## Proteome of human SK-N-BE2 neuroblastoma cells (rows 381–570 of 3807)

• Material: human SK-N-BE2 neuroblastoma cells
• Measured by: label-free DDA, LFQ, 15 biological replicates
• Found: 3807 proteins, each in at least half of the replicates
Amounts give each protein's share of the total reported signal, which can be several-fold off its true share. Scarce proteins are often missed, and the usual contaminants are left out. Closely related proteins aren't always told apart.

{"Gene name": "RANBP1", "Protein": "Ran-specific GTPase-activating protein", "Amount (ppm)": 540}
{"Gene name": "RPL22", "Protein": "Large ribosomal subunit protein eL22", "Amount (ppm)": 530}
{"Gene name": "DLAT", "Protein": "Dihydrolipoyllysine-residue acetyltransferase component of pyruvate dehydrogenase complex, mitochondrial", "Amount (ppm)": 530}
{"Gene name": "XPO1", "Protein": "Exportin-1", "Amount (ppm)": 530}
{"Gene name": "PDCD11", "Protein": "Protein RRP5 homolog", "Amount (ppm)": 530}
{"Gene name": "CCAR2", "Protein": "Cell cycle and apoptosis regulator protein 2", "Amount (ppm)": 530}
{"Gene name": "PRPF19", "Protein": "Pre-mRNA-processing factor 19", "Amount (ppm)": 530}
{"Gene name": "HINT1", "Protein": "Adenosine 5'-monophosphoramidase HINT1", "Amount (ppm)": 530}
{"Gene name": "SNRPD1", "Protein": "Small nuclear ribonucleoprotein Sm D1", "Amount (ppm)": 530}
{"Gene name": "PNN", "Protein": "Pinin", "Amount (ppm)": 530}
{"Gene name": "RPL12", "Protein": "Large ribosomal subunit protein uL11", "Amount (ppm)": 530}
{"Gene name": "PSMB5", "Protein": "Proteasome subunit beta type-5", "Amount (ppm)": 520}
{"Gene name": "SSRP1", "Protein": "FACT complex subunit SSRP1", "Amount (ppm)": 520}
{"Gene name": "SNRPD3", "Protein": "Small nuclear ribonucleoprotein Sm D3", "Amount (ppm)": 520}
{"Gene name": "LONP1", "Protein": "Lon protease homolog, mitochondrial", "Amount (ppm)": 520}
{"Gene name": "RPL9", "Protein": "Large ribosomal subunit protein uL6", "Amount (ppm)": 520}
{"Gene name": "GNB2", "Protein": "Guanine nucleotide-binding protein G(I)/G(S)/G(T) subunit beta-2", "Amount (ppm)": 520}
{"Gene name": "VDAC3", "Protein": "Non-selective voltage-gated ion channel VDAC3", "Amount (ppm)": 520}
{"Gene name": "EIF4G1", "Protein": "Eukaryotic translation initiation factor 4 gamma 1", "Amount (ppm)": 520}
{"Gene name": "PCBP1", "Protein": "Poly(rC)-binding protein 1", "Amount (ppm)": 520}
{"Gene name": "CAPRIN1", "Protein": "Caprin-1", "Amount (ppm)": 510}
{"Gene name": "COX4I1", "Protein": "Cytochrome c oxidase subunit 4 isoform 1, mitochondrial", "Amount (ppm)": 510}
{"Gene name": "ACTN1", "Protein": "Alpha-actinin-1", "Amount (ppm)": 510}
{"Gene name": "RPL29", "Protein": "Large ribosomal subunit protein eL29", "Amount (ppm)": 510}
{"Gene name": "SRRM2", "Protein": "Serine/arginine repetitive matrix protein 2", "Amount (ppm)": 510}
{"Gene name": "PRPS1", "Protein": "Ribose-phosphate pyrophosphokinase 1", "Amount (ppm)": 510}
{"Gene name": "TPM4", "Protein": "Tropomyosin alpha-4 chain", "Amount (ppm)": 510}
{"Gene name": "PSMD2", "Protein": "26S proteasome non-ATPase regulatory subunit 2", "Amount (ppm)": 510}
{"Gene name": "COPA", "Protein": "Coatomer subunit alpha", "Amount (ppm)": 510}
{"Gene name": "SEPTIN9", "Protein": "Septin-9", "Amount (ppm)": 500}
{"Gene name": "RPS28", "Protein": "Small ribosomal subunit protein eS28", "Amount (ppm)": 500}
{"Gene name": "KTN1", "Protein": "Kinectin", "Amount (ppm)": 500}
{"Gene name": "YWHAH", "Protein": "14-3-3 protein eta", "Amount (ppm)": 500}
{"Gene name": "FARSA", "Protein": "Phenylalanine--tRNA ligase alpha subunit", "Amount (ppm)": 500}
{"Gene name": "JPT1", "Protein": "Jupiter microtubule associated homolog 1", "Amount (ppm)": 500}
{"Gene name": "MYO1B", "Protein": "Unconventional myosin-Ib", "Amount (ppm)": 500}
{"Gene name": "RPS23", "Protein": "Small ribosomal subunit protein uS12", "Amount (ppm)": 500}
{"Gene name": "MAP2", "Protein": "Microtubule-associated protein 2", "Amount (ppm)": 490}
{"Gene name": "SNRPB", "Protein": "Small nuclear ribonucleoprotein-associated proteins B and B'", "Amount (ppm)": 490}
{"Gene name": "RARS1", "Protein": "Arginine--tRNA ligase, cytoplasmic", "Amount (ppm)": 490}
{"Gene name": "SUB1", "Protein": "Activated RNA polymerase II transcriptional coactivator p15", "Amount (ppm)": 490}
{"Gene name": "FERMT2", "Protein": "Fermitin family homolog 2", "Amount (ppm)": 490}
{"Gene name": "PPM1G", "Protein": "Protein phosphatase 1G", "Amount (ppm)": 490}
{"Gene name": "ENO2", "Protein": "Gamma-enolase", "Amount (ppm)": 480}
{"Gene name": "HSP90AB2P", "Protein": "Putative heat shock protein HSP 90-beta 2", "Amount (ppm)": 480}
{"Gene name": "EIF3C", "Protein": "Eukaryotic translation initiation factor 3 subunit C", "Amount (ppm)": 480}
{"Gene name": "SEPTIN7", "Protein": "Septin-7", "Amount (ppm)": 480}
{"Gene name": "C1QBP", "Protein": "Complement component 1 Q subcomponent-binding protein, mitochondrial", "Amount (ppm)": 480}
{"Gene name": "NNT", "Protein": "NAD(P) transhydrogenase, mitochondrial", "Amount (ppm)": 480}
{"Gene name": "IMMT", "Protein": "MICOS complex subunit MIC60", "Amount (ppm)": 480}
{"Gene name": "ARF1/ARF3", "Protein": "ADP-ribosylation factor 1", "Amount (ppm)": 480}
{"Gene name": "HMGA1", "Protein": "High mobility group protein HMG-I/HMG-Y", "Amount (ppm)": 480}
{"Gene name": "USP5", "Protein": "Ubiquitin carboxyl-terminal hydrolase 5", "Amount (ppm)": 480}
{"Gene name": "PSMA7", "Protein": "Proteasome subunit alpha type-7", "Amount (ppm)": 480}
{"Gene name": "PSMA5", "Protein": "Proteasome subunit alpha type-5", "Amount (ppm)": 480}
{"Gene name": "FDPS", "Protein": "Farnesyl pyrophosphate synthase", "Amount (ppm)": 480}
{"Gene name": "IMPDH2", "Protein": "Inosine-5'-monophosphate dehydrogenase 2", "Amount (ppm)": 480}
{"Gene name": "DDX6", "Protein": "Probable ATP-dependent RNA helicase DDX6", "Amount (ppm)": 480}
{"Gene name": "TARS1", "Protein": "Threonine--tRNA ligase 1, cytoplasmic", "Amount (ppm)": 470}
{"Gene name": "SRSF6", "Protein": "Serine/arginine-rich splicing factor 6", "Amount (ppm)": 470}
{"Gene name": "PFAS", "Protein": "Phosphoribosylformylglycinamidine synthase", "Amount (ppm)": 470}
{"Gene name": "PSAT1", "Protein": "Phosphoserine aminotransferase", "Amount (ppm)": 470}
{"Gene name": "HSD17B10", "Protein": "3-hydroxyacyl-CoA dehydrogenase type-2", "Amount (ppm)": 470}
{"Gene name": "SFN", "Protein": "14-3-3 protein sigma", "Amount (ppm)": 470}
{"Gene name": "KARS1", "Protein": "Lysine--tRNA ligase", "Amount (ppm)": 470}
{"Gene name": "SEPTIN2", "Protein": "Septin-2", "Amount (ppm)": 460}
{"Gene name": "PPP1CA", "Protein": "Serine/threonine-protein phosphatase PP1-alpha catalytic subunit", "Amount (ppm)": 460}
{"Gene name": "ANXA5", "Protein": "Annexin A5", "Amount (ppm)": 460}
{"Gene name": "HSP90AB4P", "Protein": "Putative heat shock protein HSP 90-beta 4", "Amount (ppm)": 460}
{"Gene name": "DECR1", "Protein": "2,4-dienoyl-CoA reductase [(3E)-enoyl-CoA-producing], mitochondrial", "Amount (ppm)": 450}
{"Gene name": "STMN2", "Protein": "Stathmin-2", "Amount (ppm)": 450}
{"Gene name": "RTCB", "Protein": "RNA-splicing ligase RtcB homolog", "Amount (ppm)": 450}
{"Gene name": "RPL14", "Protein": "Large ribosomal subunit protein eL14", "Amount (ppm)": 450}
{"Gene name": "PRDX4", "Protein": "Peroxiredoxin-4", "Amount (ppm)": 450}
{"Gene name": "MAT2A", "Protein": "S-adenosylmethionine synthase isoform type-2", "Amount (ppm)": 450}
{"Gene name": "DLD", "Protein": "Dihydrolipoyl dehydrogenase, mitochondrial", "Amount (ppm)": 450}
{"Gene name": "PSMD11", "Protein": "26S proteasome non-ATPase regulatory subunit 11", "Amount (ppm)": 450}
{"Gene name": "CAP1", "Protein": "Adenylyl cyclase-associated protein 1", "Amount (ppm)": 450}
{"Gene name": "RRP12", "Protein": "RRP12-like protein", "Amount (ppm)": 450}
{"Gene name": "GTPBP4", "Protein": "GTP-binding protein 4", "Amount (ppm)": 450}
{"Gene name": "FKBP3", "Protein": "Peptidyl-prolyl cis-trans isomerase FKBP3", "Amount (ppm)": 440}
{"Gene name": "CNTN1", "Protein": "Contactin-1", "Amount (ppm)": 440}
{"Gene name": "EIF4H", "Protein": "Eukaryotic translation initiation factor 4H", "Amount (ppm)": 440}
{"Gene name": "PUF60", "Protein": "Poly(U)-binding-splicing factor PUF60", "Amount (ppm)": 440}
{"Gene name": "RPL36", "Protein": "Large ribosomal subunit protein eL36", "Amount (ppm)": 440}
{"Gene name": "CSE1L", "Protein": "Exportin-2", "Amount (ppm)": 440}
{"Gene name": "SNRPA", "Protein": "U1 small nuclear ribonucleoprotein A", "Amount (ppm)": 440}
{"Gene name": "HNRNPF", "Protein": "Heterogeneous nuclear ribonucleoprotein F", "Amount (ppm)": 440}
{"Gene name": "DKC1", "Protein": "H/ACA ribonucleoprotein complex subunit DKC1", "Amount (ppm)": 440}
{"Gene name": "PRMT1", "Protein": "Protein arginine N-methyltransferase 1", "Amount (ppm)": 440}
{"Gene name": "SNRNP40", "Protein": "U5 small nuclear ribonucleoprotein 40 kDa protein", "Amount (ppm)": 440}
{"Gene name": "RPS26", "Protein": "Small ribosomal subunit protein eS26", "Amount (ppm)": 430}
{"Gene name": "COX5A", "Protein": "Cytochrome c oxidase subunit 5A, mitochondrial", "Amount (ppm)": 430}
{"Gene name": "EML4", "Protein": "Echinoderm microtubule-associated protein-like 4", "Amount (ppm)": 430}
{"Gene name": "RPL32", "Protein": "Large ribosomal subunit protein eL32", "Amount (ppm)": 430}
{"Gene name": "KIF21A", "Protein": "Kinesin-like protein KIF21A", "Amount (ppm)": 430}
{"Gene name": "PYGB", "Protein": "Glycogen phosphorylase, brain form", "Amount (ppm)": 430}
{"Gene name": "TAF15", "Protein": "TATA-binding protein-associated factor 2N", "Amount (ppm)": 430}
{"Gene name": "SSBP1", "Protein": "Single-stranded DNA-binding protein, mitochondrial", "Amount (ppm)": 430}
{"Gene name": "AP2B1", "Protein": "AP-2 complex subunit beta", "Amount (ppm)": 430}
{"Gene name": "PFKM", "Protein": "ATP-dependent 6-phosphofructokinase, muscle type", "Amount (ppm)": 430}
{"Gene name": "TALDO1", "Protein": "Transaldolase", "Amount (ppm)": 420}
{"Gene name": "ABCE1", "Protein": "ATP-binding cassette sub-family E member 1", "Amount (ppm)": 420}
{"Gene name": "RUVBL1", "Protein": "RuvB-like 1", "Amount (ppm)": 420}
{"Gene name": "RPL34", "Protein": "Large ribosomal subunit protein eL34", "Amount (ppm)": 420}
{"Gene name": "ATP5PO", "Protein": "ATP synthase peripheral stalk subunit OSCP, mitochondrial", "Amount (ppm)": 420}
{"Gene name": "SRSF2", "Protein": "Serine/arginine-rich splicing factor 2", "Amount (ppm)": 420}
{"Gene name": "SMC4", "Protein": "Structural maintenance of chromosomes protein 4", "Amount (ppm)": 420}
{"Gene name": "TBCA", "Protein": "Tubulin-specific chaperone A", "Amount (ppm)": 420}
{"Gene name": "SEPTIN11", "Protein": "Septin-11", "Amount (ppm)": 410}
{"Gene name": "TRMT112", "Protein": "Multifunctional methyltransferase subunit TRM112-like protein", "Amount (ppm)": 410}
{"Gene name": "MAGOHB", "Protein": "Protein mago nashi homolog 2", "Amount (ppm)": 410}
{"Gene name": "STRAP", "Protein": "Serine-threonine kinase receptor-associated protein", "Amount (ppm)": 410}
{"Gene name": "SLIRP", "Protein": "SRA stem-loop-interacting RNA-binding protein, mitochondrial", "Amount (ppm)": 410}
{"Gene name": "MAPRE1", "Protein": "Microtubule-associated protein RP/EB family member 1", "Amount (ppm)": 410}
{"Gene name": "DDOST", "Protein": "Dolichyl-diphosphooligosaccharide--protein glycosyltransferase 48 kDa subunit", "Amount (ppm)": 410}
{"Gene name": "H1-3", "Protein": "Histone H1.3", "Amount (ppm)": 410}
{"Gene name": "RAB6A", "Protein": "Ras-related protein Rab-6A", "Amount (ppm)": 410}
{"Gene name": "CIRBP", "Protein": "Cold-inducible RNA-binding protein", "Amount (ppm)": 410}
{"Gene name": "PC", "Protein": "Pyruvate carboxylase, mitochondrial", "Amount (ppm)": 410}
{"Gene name": "PSMA1", "Protein": "Proteasome subunit alpha type-1", "Amount (ppm)": 410}
{"Gene name": "SMARCA4", "Protein": "SWI/SNF-related matrix-associated actin-dependent regulator of chromatin subfamily A member 4", "Amount (ppm)": 400}
{"Gene name": "PSMC3", "Protein": "26S proteasome regulatory subunit 6A", "Amount (ppm)": 400}
{"Gene name": "SNRPA1", "Protein": "U2 small nuclear ribonucleoprotein A'", "Amount (ppm)": 400}
{"Gene name": "ACIN1", "Protein": "Apoptotic chromatin condensation inducer in the nucleus", "Amount (ppm)": 400}
{"Gene name": "SERPINH1", "Protein": "Serpin H1", "Amount (ppm)": 400}
{"Gene name": "CNN3", "Protein": "Calponin-3", "Amount (ppm)": 400}
{"Gene name": "MYEF2", "Protein": "Myelin expression factor 2", "Amount (ppm)": 400}
{"Gene name": "ATP2A2", "Protein": "Sarcoplasmic/endoplasmic reticulum calcium ATPase 2", "Amount (ppm)": 400}
{"Gene name": "EIF3E", "Protein": "Eukaryotic translation initiation factor 3 subunit E", "Amount (ppm)": 400}
{"Gene name": "TARDBP", "Protein": "TAR DNA-binding protein 43", "Amount (ppm)": 390}
{"Gene name": "SUMO2", "Protein": "Small ubiquitin-related modifier 2", "Amount (ppm)": 390}
{"Gene name": "NCAM1", "Protein": "Neural cell adhesion molecule 1", "Amount (ppm)": 390}
{"Gene name": "RPS15", "Protein": "Small ribosomal subunit protein uS19", "Amount (ppm)": 380}
{"Gene name": "PSMC1", "Protein": "26S proteasome regulatory subunit 4", "Amount (ppm)": 380}
{"Gene name": "RANBP2", "Protein": "E3 SUMO-protein ligase RanBP2", "Amount (ppm)": 380}
{"Gene name": "MARS1", "Protein": "Methionine--tRNA ligase, cytoplasmic", "Amount (ppm)": 380}
{"Gene name": "CDC5L", "Protein": "Cell division cycle 5-like protein", "Amount (ppm)": 380}
{"Gene name": "NPEPPS", "Protein": "Puromycin-sensitive aminopeptidase", "Amount (ppm)": 380}
{"Gene name": "CAPZA1", "Protein": "F-actin-capping protein subunit alpha-1", "Amount (ppm)": 380}
{"Gene name": "UBE2I", "Protein": "SUMO-conjugating enzyme UBC9", "Amount (ppm)": 380}
{"Gene name": "RPL11", "Protein": "Large ribosomal subunit protein uL5", "Amount (ppm)": 380}
{"Gene name": "MYBBP1A", "Protein": "Myb-binding protein 1A", "Amount (ppm)": 380}
{"Gene name": "GSPT1", "Protein": "Eukaryotic peptide chain release factor GTP-binding subunit ERF3A", "Amount (ppm)": 370}
{"Gene name": "RAB1B", "Protein": "Ras-related protein Rab-1B", "Amount (ppm)": 370}
{"Gene name": "COPB1", "Protein": "Coatomer subunit beta", "Amount (ppm)": 370}
{"Gene name": "ANP32B", "Protein": "Acidic leucine-rich nuclear phosphoprotein 32 family member B", "Amount (ppm)": 370}
{"Gene name": "GDI1", "Protein": "Rab GDP dissociation inhibitor alpha", "Amount (ppm)": 370}
{"Gene name": "NUTF2", "Protein": "Nuclear transport factor 2", "Amount (ppm)": 370}
{"Gene name": "NIPSNAP1", "Protein": "Protein NipSnap homolog 1", "Amount (ppm)": 370}
{"Gene name": "PES1", "Protein": "Pescadillo homolog", "Amount (ppm)": 370}
{"Gene name": "TTLL12", "Protein": "Tubulin--tyrosine ligase-like protein 12", "Amount (ppm)": 370}
{"Gene name": "GNL3", "Protein": "Guanine nucleotide-binding protein-like 3", "Amount (ppm)": 370}
{"Gene name": "RUVBL2", "Protein": "RuvB-like 2", "Amount (ppm)": 370}
{"Gene name": "PAFAH1B2", "Protein": "Platelet-activating factor acetylhydrolase IB subunit alpha2", "Amount (ppm)": 360}
{"Gene name": "RPS5", "Protein": "Small ribosomal subunit protein uS7", "Amount (ppm)": 360}
{"Gene name": "PSMA6", "Protein": "Proteasome subunit alpha type-6", "Amount (ppm)": 360}
{"Gene name": "AKAP12", "Protein": "A-kinase anchor protein 12", "Amount (ppm)": 360}
{"Gene name": "SRSF10", "Protein": "Serine/arginine-rich splicing factor 10", "Amount (ppm)": 360}
{"Gene name": "PCMT1", "Protein": "Protein-L-isoaspartate(D-aspartate) O-methyltransferase", "Amount (ppm)": 360}
{"Gene name": "CSDE1", "Protein": "Cold shock domain-containing protein E1", "Amount (ppm)": 360}
{"Gene name": "PSMB1", "Protein": "Proteasome subunit beta type-1", "Amount (ppm)": 360}
{"Gene name": "EIF3L", "Protein": "Eukaryotic translation initiation factor 3 subunit L", "Amount (ppm)": 360}
{"Gene name": "BRIX1", "Protein": "Ribosome biogenesis protein BRX1 homolog", "Amount (ppm)": 360}
{"Gene name": "NAA15", "Protein": "N-alpha-acetyltransferase 15, NatA auxiliary subunit", "Amount (ppm)": 360}
{"Gene name": "ADH5", "Protein": "Alcohol dehydrogenase class-3", "Amount (ppm)": 360}
{"Gene name": "GCN1", "Protein": "Stalled ribosome sensor GCN1", "Amount (ppm)": 350}
{"Gene name": "LAP3", "Protein": "Cytosol aminopeptidase", "Amount (ppm)": 350}
{"Gene name": "AKR1A1", "Protein": "Aldo-keto reductase family 1 member A1", "Amount (ppm)": 350}
{"Gene name": "ALDH7A1", "Protein": "Alpha-aminoadipic semialdehyde dehydrogenase", "Amount (ppm)": 350}
{"Gene name": "RPL35A", "Protein": "Large ribosomal subunit protein eL33", "Amount (ppm)": 350}
{"Gene name": "DNMT1", "Protein": "DNA (cytosine-5)-methyltransferase 1", "Amount (ppm)": 350}
{"Gene name": "API5", "Protein": "Apoptosis inhibitor 5", "Amount (ppm)": 350}
{"Gene name": "CYB5R3", "Protein": "NADH-cytochrome b5 reductase 3", "Amount (ppm)": 350}
{"Gene name": "RPS27", "Protein": "Small ribosomal subunit protein eS27", "Amount (ppm)": 350}
{"Gene name": "SNRPD2", "Protein": "Small nuclear ribonucleoprotein Sm D2", "Amount (ppm)": 350}
{"Gene name": "OAT", "Protein": "Ornithine aminotransferase, mitochondrial", "Amount (ppm)": 350}
{"Gene name": "EIF3I", "Protein": "Eukaryotic translation initiation factor 3 subunit I", "Amount (ppm)": 350}
{"Gene name": "NDUFS1", "Protein": "NADH-ubiquinone oxidoreductase 75 kDa subunit, mitochondrial", "Amount (ppm)": 350}
{"Gene name": "PUM3", "Protein": "Pumilio homolog 3", "Amount (ppm)": 350}
{"Gene name": "U2AF2", "Protein": "Splicing factor U2AF 65 kDa subunit", "Amount (ppm)": 350}
{"Gene name": "WDR12", "Protein": "Ribosome biogenesis protein WDR12", "Amount (ppm)": 340}
{"Gene name": "SMC2", "Protein": "Structural maintenance of chromosomes protein 2", "Amount (ppm)": 340}
{"Gene name": "CKAP5", "Protein": "Cytoskeleton-associated protein 5", "Amount (ppm)": 340}
{"Gene name": "IPO7", "Protein": "Importin-7", "Amount (ppm)": 340}
{"Gene name": "ACTR1A", "Protein": "Alpha-centractin", "Amount (ppm)": 340}
{"Gene name": "RBM39", "Protein": "RNA-binding protein 39", "Amount (ppm)": 340}
{"Gene name": "TNPO1", "Protein": "Transportin-1", "Amount (ppm)": 340}
{"Gene name": "PSMA3", "Protein": "Proteasome subunit alpha type-3", "Amount (ppm)": 340}
{"Gene name": "DBI", "Protein": "Acyl-CoA-binding protein", "Amount (ppm)": 340}